# Agglutinin-like protein 1 (ALS1) in Candida albicans

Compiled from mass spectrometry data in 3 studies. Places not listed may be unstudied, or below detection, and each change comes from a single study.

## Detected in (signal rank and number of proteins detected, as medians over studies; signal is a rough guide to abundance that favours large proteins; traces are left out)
bone marrow-derived macrophages (Mus musculus with Candida albicans) — no. 2000 of 9300 (1 study)
cultured cells — no. 1800 of 3800 (2 studies, 1300 to 2300)

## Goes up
Lee medium vs YNB minimal medium [Candida albicans SC5314 cells]: 3.5-fold (n=4)

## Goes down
60 min copper stress vs before copper, wild type [Candida albicans cells]: 1.5-fold (n=2)